Title: Isodeoxycholic acid

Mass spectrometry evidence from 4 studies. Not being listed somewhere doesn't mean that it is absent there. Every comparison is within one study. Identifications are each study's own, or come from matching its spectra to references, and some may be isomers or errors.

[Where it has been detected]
feces (Homo sapiens); 2 studies
blood serum (Homo sapiens); 1 study
urine (Homo sapiens); 1 study
feces (microbial community with Homo sapiens); 1 study

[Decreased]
serum of adults with cholelithiasis vs serum of adults | cholelithiasis with Liver-Gallbladder Damp-Heat syndrome vs healthy | 4.6× (n=28)